Equus caballus PABPC1 – Polyadenylate-binding protein

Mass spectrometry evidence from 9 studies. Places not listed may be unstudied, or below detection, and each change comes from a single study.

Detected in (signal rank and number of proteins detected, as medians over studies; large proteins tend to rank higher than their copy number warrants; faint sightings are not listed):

• myofibroblasts: no. 200 of 3200 (1 study)
• yolk sac fluid: no. 130 of 660 (1 study)
• common digital extensor tendon: no. 520 of 3800 (1 study)
• superficial digital flexor tendon: no. 590 of 4600 (1 study)
• deep digital flexor tendon: no. 580 of 3900 (1 study)
• synovial fluid: no. 250 of 670 (1 study)
• articular cartilage: no. 530 of 3000 (1 study)
• endometrium: no. 690 of 2000 (1 study)
• dental pulp: no. 460 of 880 (1 study)
• right atrium: no. 1500 of 3000 (1 study)
• left atrium: no. 1500 of 2800 (2 studies)
• left ventricle: no. 1600 of 2700 (1 study)